MICALL1 Uncharacterized protein, Gallus gallus [A0A3Q2TYM6]

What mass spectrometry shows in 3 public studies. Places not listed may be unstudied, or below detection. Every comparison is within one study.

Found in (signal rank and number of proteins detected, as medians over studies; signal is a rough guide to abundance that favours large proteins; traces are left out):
- brain | no. 2900 of 6300 (1 study)

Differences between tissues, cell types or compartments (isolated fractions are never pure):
- migrasomes (trypsin) vs cell body, in Gallus gallus embryo cells: 1.5-fold lower (n=2)

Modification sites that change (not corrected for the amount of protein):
- S593 phosphorylation (A0A3Q2TYM6): 4 h incubation at 37.8 °C vs diapause, in chicken embryos (blastoderm): 1.3-fold lower (n=3)